**A8K6K2 (cDNA FLJ75877, highly similar to Homo sapiens 5'-nucleotidase, cytosolic II (NT5C2), mRNA), Homo sapiens**

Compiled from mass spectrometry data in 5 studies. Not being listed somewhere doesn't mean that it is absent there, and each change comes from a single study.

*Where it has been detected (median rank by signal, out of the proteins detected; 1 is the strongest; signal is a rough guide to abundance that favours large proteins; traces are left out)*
coronary artery smooth muscle cells; #1800 of 3600 (2 studies, 1700 to 1900)
craniopharyngioma; #2200 of 5300 (1 study)
THP-1 cells; #3300 of 4800 (1 study)

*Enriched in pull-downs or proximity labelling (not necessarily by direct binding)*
TLR7 probe vs IgG control, in streptavidin pull-downs of cell-surface proximity-labelled human MEL562 melanoma cells: 5.6x (n=3)